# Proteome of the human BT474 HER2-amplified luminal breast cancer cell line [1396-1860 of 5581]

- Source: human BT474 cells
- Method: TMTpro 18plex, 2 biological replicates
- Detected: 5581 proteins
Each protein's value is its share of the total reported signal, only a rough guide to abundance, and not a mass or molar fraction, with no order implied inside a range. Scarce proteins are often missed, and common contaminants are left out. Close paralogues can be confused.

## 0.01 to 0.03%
AACS [Q86V21]; AARS2 [Q5JTZ9]; ABCB7 [O75027]; ABCC1 [P33527]; ABHD10 [Q9NUJ1]; ACAP2 [Q15057]; ACTR10 [Q9NZ32]; ADIRF [Q15847]; AIMP2 [Q13155]; AIP [O00170]; AK2 [P54819]; AKAP8 [O43823].
AKAP8L [Q9ULX6]; ALDH3A2 [P51648]; ANAPC1 [Q9H1A4]; ANKRD17 [O75179]; ANKRD28 [O15084]; ANLN [Q9NQW6]; ANXA11 [P50995]; ARAP1 [Q96P48]; ARF3 [P61204]; ARF4 [P18085]; ARFIP1 [P53367]; ARHGAP17 [Q68EM7].
ARHGAP18 [Q8N392]; ARHGDIA [P52565]; ARHGDIB [P52566]; ARL2 [P36404]; ARL5B [Q96KC2]; ARMC10 [Q8N2F6]; ARPC4 [P59998]; ARPC5L [Q9BPX5]; ASH2L [Q9UBL3]; ASL [P04424]; ASPSCR1 [Q9BZE9]; ATM [Q13315].
ATP5MG [O75964]; ATP6V1H [Q9UI12]; AVL9 [Q8NBF6]; BANF1 [O75531]; BASP1 [P80723]; BCLAF1 [Q9NYF8]; BDH2 [Q9BUT1]; BLMH [Q13867]; BOP1 [Q14137]; BRIX1 [Q8TDN6]; C2CD5 [Q86YS7]; CAPRIN1 [Q14444].
CAPZA2 [P47755]; CARS1 [P49589]; CASP6 [P55212]; CASZ1 [Q86V15]; CBX3 [Q13185]; CBX5 [P45973]; CC2D1A [Q6P1N0]; CCDC47 [Q96A33]; CCZ1B [P86790]; CDC16 [Q13042]; CDK1 [P06493]; CDK12 [Q9NYV4].
CDK2 [P24941]; CDK5RAP3 [Q96JB5]; CELF1 [Q92879]; CENPF [P49454]; CEP170 [Q5SW79]; CERT1 [Q9Y5P4]; CISD2 [Q8N5K1]; CIT [O14578]; CKMT1A [P12532]; CLASP2 [O75122]; CLMN [Q96JQ2]; CMPK1 [P30085].
CMTR2 [Q8IYT2]; COL12A1 [Q99715]; COPE [O14579]; COPS6 [Q7L5N1]; COX5B [P10606]; CPNE1 [Q99829]; CRIP2 [P52943]; CSNK2A1 [P68400]; CTCF [P49711]; CTTN [Q14247]; CWF19L1 [Q69YN2]; DBNL [Q9UJU6].
DBR1 [Q9UK59]; DCAF1 [Q9Y4B6]; DDI2 [Q5TDH0]; DDX10 [Q13206]; DDX39B [Q13838]; DDX41 [Q9UJV9]; DDX42 [Q86XP3]; DDX47 [Q9H0S4]; DDX50 [Q9BQ39]; DECR2 [Q9NUI1]; DHCR7 [Q9UBM7]; DHFR [P00374].
DNAAF5 [Q86Y56]; DNAJA2 [O60884]; DNAJA4 [Q8WW22]; DNAJC1 [Q96KC8]; DPP9 [Q86TI2]; DTYMK [P23919]; DYNC1LI1 [Q9Y6G9]; DYNC1LI2 [O43237]; DYNLRB1 [Q9NP97]; ECSIT [Q9BQ95]; EDF1 [O60869]; EED [O75530].
EEF1E1 [O43324]; EHD4 [Q9H223]; EIF3H [O15372]; EIF3I [Q13347]; EIF4A2 [Q14240]; EIF4B [P23588]; ELAVL1 [Q15717]; EPN3 [Q9H201]; ERAP1 [Q9NZ08]; ERP44 [Q9BS26]; ESRP1 [Q6NXG1]; EXD2 [Q9NVH0].
EXOC1 [Q9NV70]; EXOC8 [Q8IYI6]; FAF1 [Q9UNN5]; FAM50A [Q14320]; FAM91A1 [Q658Y4]; FARS2 [O95363]; FARSA [Q9Y285]; FASTKD5 [Q7L8L6]; FBXL18 [Q96ME1]; FHOD1 [Q9Y613]; FIS1 [Q9Y3D6]; FKBP3 [Q00688].
FTSJ3 [Q8IY81]; FUCA2 [Q9BTY2]; FXR1 [P51114]; G3BP2 [Q9UN86]; GAA [P10253]; GALNT2 [Q10471]; GATAD2B [Q8WXI9]; GBA1 [P04062]; GDI1 [P31150]; GGPS1 [O95749]; GIPC1 [O14908]; GLMN [Q92990].
GMPPA [Q96IJ6]; GMPPB [Q9Y5P6]; GNA11 [P29992]; GNL1 [P36915]; GNL2 [Q13823]; GNL3L [Q9NVN8]; GNS [P15586]; GORASP2 [Q9H8Y8]; GPHN [Q9NQX3]; GRAMD4 [Q6IC98]; GRB7 [Q14451]; GRIPAP1 [Q4V328].
GSTO1 [P78417]; GTF2H4 [Q92759]; HDAC2 [Q92769]; HDAC6 [Q9UBN7]; HDHD5 [Q9BXW7]; HIP1 [O00291]; HMOX2 [P30519]; HPCAL1 [P37235]; IK [Q13123]; IMPDH1 [P20839]; INTS10 [Q9NVR2]; INTS3 [Q68E01].
ITGA2 [P17301]; ITGA3 [P26006]; ITGAV [P06756]; ITGB1 [P05556]; KIAA1217 [Q5T5P2]; KIF11 [P52732]; KIFBP [Q96EK5]; KLC1 [Q07866]; KPNA2 [P52292]; KRR1 [Q13601]; LACTB2 [Q53H82]; LAS1L [Q9Y4W2].
LEMD3 [Q9Y2U8]; LIG1 [P18858]; LPCAT3 [Q6P1A2]; LRATD2 [Q96KN1]; LRRC40 [Q9H9A6]; LTN1 [O94822]; LUC7L2 [Q9Y383]; LXN [Q9BS40]; MAGOH [P61326]; MAN1B1 [Q9UKM7]; MAN2B1 [O00754]; MANBA [O00462].
MAP1B [P46821]; MAP2K1 [Q02750]; MAP3K7 [O43318]; MAP7 [Q14244]; MAPK13 [O15264]; MAT2A [P31153]; MCAT [Q8IVS2]; MCU [Q8NE86]; METTL13 [Q8N6R0]; METTL3 [Q86U44]; MFSD10 [Q14728]; MICALL2 [Q8IY33].
MIPEP [Q99797]; MLPH [Q9BV36]; MOGS [Q13724]; MON1B [Q7L1V2]; MOSPD2 [Q8NHP6]; MRPL13 [Q9BYD1]; MRPL19 [P49406]; MRPL3 [P09001]; MRPL37 [Q9BZE1]; MRPL39 [Q9NYK5]; MRPL44 [Q9H9J2]; MRPL49 [Q13405].
MRPS2 [Q9Y399]; MRPS23 [Q9Y3D9]; MRPS5 [P82675]; MRPS7 [Q9Y2R9]; MRRF [Q96E11]; MRTO4 [Q9UKD2]; MSI2 [Q96DH6]; MT-CO2 [P00403]; MT-ND2 [P03891]; MTA1 [Q13330]; MTCH1 [Q9NZJ7]; MTDH [Q86UE4].
MTIF2 [P46199]; MTMR6 [Q9Y217]; MYL6 [P60660]; MYO5C [Q9NQX4]; NAA35 [Q5VZE5]; NAE1 [Q13564]; NAGK [Q9UJ70]; NANS [Q9NR45]; NCAPD3 [P42695]; NCEH1 [Q6PIU2]; NDC1 [Q9BTX1]; NDUFS2 [O75306].
NEDD4L [Q96PU5]; NELFCD [Q8IXH7]; NHLRC2 [Q8NBF2]; NIFK [Q9BYG3]; NLRX1 [Q86UT6]; NOA1 [Q8NC60]; NOC4L [Q9BVI4]; NOL6 [Q9H6R4]; NOP14 [P78316]; NT5C3A [Q9H0P0]; NUCB2 [P80303]; NUDCD1 [Q96RS6].
NUDT2 [P50583]; NUFIP2 [Q7Z417]; NUP50 [Q9UKX7]; NUP54 [Q7Z3B4]; OAS3 [Q9Y6K5]; ORC3 [Q9UBD5]; ORC5 [O43913]; P4HA1 [P13674]; PAFAH1B3 [Q15102]; PAIP1 [Q9H074]; PALS1 [Q8N3R9]; PARP14 [Q460N5].
PARVA [Q9NVD7]; PBDC1 [Q9BVG4]; PBK [Q96KB5]; PCCA [P05165]; PCMT1 [P22061]; PCTP [Q9UKL6]; PDCD4 [Q53EL6]; PDCD5 [O14737]; PDE12 [Q6L8Q7]; PDLIM5 [Q96HC4]; PES1 [O00541]; PFAS [O15067].
PFDN2 [Q9UHV9]; PFN2 [P35080]; PHKB [Q93100]; PIGT [Q969N2]; PIP4K2C [Q8TBX8]; PIR [O00625]; PLAA [Q9Y263]; PLCB3 [Q01970]; PLCB4 [Q15147]; PLIN3 [O60664]; PLXNB2 [O15031]; PMPCB [O75439].
POLB [P06746]; POP1 [Q99575]; PPIH [O43447]; PPIP5K2 [O43314]; PPP1R7 [Q15435]; PPP2R2A [P63151]; PPP3R1 [P63098]; PPP5C [P53041]; PRDX4 [Q13162]; PRKAG1 [P54619]; PRKAR2A [P13861]; PRMT5 [O14744].
PRORP [O15091]; PRPF31 [Q8WWY3]; PRRC2A [P48634]; PSMA2 [P25787]; PSMB3 [P49720]; PSMD6 [Q15008]; PSMD9 [O00233]; PTGR1 [Q14914]; PTK2 [Q05397]; PTK7 [Q13308]; PTPN11 [Q06124]; PTPN23 [Q9H3S7].
PUM1 [Q14671]; PUM3 [Q15397]; PURB [Q96QR8]; PWP2 [Q15269]; RAB27B [O00194]; RAB3GAP1 [Q15042]; RAD21 [O60216]; RANBP1 [P43487]; RARS2 [Q5T160]; RASA1 [P20936]; RBM10 [P98175]; RBM15 [Q96T37].
RBM19 [Q9Y4C8]; RBM39 [Q14498]; RBM4 [Q9BWF3]; RBM6 [P78332]; RFC1 [P35251]; RFC2 [P35250]; RHEB [Q15382]; RNASEH2B [Q5TBB1]; RNF40 [O75150]; ROCK1 [Q13464]; ROCK2 [O75116]; RPL14 [P50914].
RPL18A [Q02543]; RPL21 [P46778]; RPL23A [P62750]; RPL30 [P62888]; RPL32 [P62910]; RPL7L1 [Q6DKI1]; RPP38 [P78345]; RPS17 [P08708]; RPS24 [P62847]; RPS6KA1 [Q15418]; RRP15 [Q9Y3B9]; RRP9 [O43818].
S100A13 [Q99584]; SARNP [P82979]; SARS2 [Q9NP81]; SART3 [Q15020]; SCFD2 [Q8WU76]; SDAD1 [Q9NVU7]; SDHB [P21912]; SEC13 [P55735]; SEC23A [Q15436]; SEC63 [Q9UGP8]; SERBP1 [Q8NC51]; SERPINB1 [P30740].
SFXN1 [Q9H9B4]; SH3BGRL [O75368]; SH3GLB1 [Q9Y371]; SHMT1 [P34896]; SIPA1L3 [O60292]; SKIC8 [Q9GZS3]; SLC12A7 [Q9Y666]; SLC1A5 [Q15758]; SLC25A12 [O75746]; SLC25A22 [Q9H936]; SLC25A4 [P12235]; SLC44A2 [Q8IWA5].
SMARCC1 [Q92922]; SMC5 [Q8IY18]; SMG5 [Q9UPR3]; SMG8 [Q8ND04]; SMPD4 [Q9NXE4]; SNRNP70 [P08621]; SNRPB [P14678]; SNRPG [P62308]; SNX3 [O60493]; SNX9 [Q9Y5X1]; SPTLC1 [O15269]; SRCIN1 [Q9C0H9].
SRP14 [P37108]; SRP9 [P49458]; SRSF9 [Q13242]; STT3A [P46977]; STX16 [O14662]; STX5 [Q13190]; STXBP1 [P61764]; SUGP2 [Q8IX01]; SUMF2 [Q8NBJ7]; SURF4 [O15260]; TANC1 [Q9C0D5]; TARS2 [Q9BW92].
TAX1BP1 [Q86VP1]; TBC1D5 [Q92609]; TELO2 [Q9Y4R8]; TEX10 [Q9NXF1]; TFAM [Q00059]; TFAP2C [Q92754]; TFIP11 [Q9UBB9]; THADA [Q6YHU6]; THNSL1 [Q8IYQ7]; THOC3 [Q96J01]; THOP1 [P52888]; TJP3 [O95049].
TK1 [P04183]; TMBIM6 [P55061]; TMEM33 [P57088]; TMEM87A [Q8NBN3]; TNPO3 [Q9Y5L0]; TOM1L1 [O75674]; TOX4 [O94842]; TP53 [P04637]; TP53BP1 [Q12888]; TRIM3 [O75382]; TRIO [O75962]; TRMT5 [Q32P41].
TRPC4AP [Q8TEL6]; TSC2 [P49815]; TTC39A [Q5SRH9]; TUBB6 [Q9BUF5]; TUBGCP2 [Q9BSJ2]; TUBGCP3 [Q96CW5]; TXLNA [P40222]; TXNDC12 [O95881]; TXNDC17 [Q9BRA2]; UAP1 [Q16222]; UBA3 [Q8TBC4]; UBA5 [Q9GZZ9].
UBE2N [P61088]; UBE3B [Q7Z3V4]; UBE4A [Q14139]; UBFD1 [O14562]; UBL4A [P11441]; UBQLN4 [Q9NRR5]; UCHL5 [Q9Y5K5]; UFSP2 [Q9NUQ7]; URB1 [O60287]; USP10 [Q14694]; USP8 [P40818]; UTP4 [Q969X6].
VAC14 [Q08AM6]; VBP1 [P61758]; VIPAS39 [Q9H9C1]; VPS13B [Q7Z7G8]; VPS41 [P49754]; VPS45 [Q9NRW7]; WARS1 [P23381]; WDHD1 [O75717]; WDR73 [Q6P4I2]; WIZ [O95785]; WNK1 [Q9H4A3]; WRNIP1 [Q96S55].
XAB2 [Q9HCS7]; XPNPEP1 [Q9NQW7]; XRN1 [Q8IZH2]; YES1 [P07947]; YME1L1 [Q96TA2]; YWHAG [P61981]; ZMYM4 [Q5VZL5]; ZNF622 [Q969S3]; ZW10 [O43264].